Equus caballus RAC3, Rac family small GTPase 3

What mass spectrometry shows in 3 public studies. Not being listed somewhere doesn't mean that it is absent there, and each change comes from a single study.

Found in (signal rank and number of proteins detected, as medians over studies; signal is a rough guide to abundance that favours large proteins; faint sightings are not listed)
articular cartilage | no. 210 of 3000 (1 study)
common digital extensor tendon | no. 260 of 3800 (1 study)
superficial digital flexor tendon | no. 290 of 4600 (1 study)
deep digital flexor tendon | no. 360 of 3900 (1 study)
synovial fluid | no. 430 of 670 (1 study)